**Sus scrofa ELMO3 Engulfment and cell motility 3 [A0A5G2QVJ7]**

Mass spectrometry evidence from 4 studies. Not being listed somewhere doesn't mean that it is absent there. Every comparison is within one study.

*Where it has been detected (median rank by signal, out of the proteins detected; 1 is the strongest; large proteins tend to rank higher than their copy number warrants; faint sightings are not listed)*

- pancreatic ductal organoids: #1800 of 8300 (1 study)
- pancreas: #2400 of 6900 (1 study)
- anterior pituitary cells: #2400 of 6400 (1 study)
- duodenum: #2100 of 3500 (1 study)
- cecum: #2300 of 3500 (1 study)